GLOD4 – glyoxalase domain-containing protein 4 in Sus scrofa

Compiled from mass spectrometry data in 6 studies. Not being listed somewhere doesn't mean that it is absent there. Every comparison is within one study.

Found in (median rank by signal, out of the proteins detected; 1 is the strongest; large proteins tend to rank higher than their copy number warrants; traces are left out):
* peripheral blood mononuclear cells: no. 550 of 2800 (1 study)
* lung lower lobe: no. 590 of 3200 (1 study)
* lung: no. 530 of 2400 (1 study)
* lung upper lobe: no. 600 of 2900 (1 study)
* heart left ventricle: no. 480 of 1300 (1 study)
* airway leukocytes: no. 760 of 2400 (1 study)
* skeletal muscle: no. 470 of 730 (1 study)
* granulosa cells: no. 1100 of 4300 (1 study)

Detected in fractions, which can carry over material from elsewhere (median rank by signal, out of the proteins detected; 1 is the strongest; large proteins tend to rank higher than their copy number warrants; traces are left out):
* seminal plasma, extracellular vesicles: no. 400 of 1700 (1 study)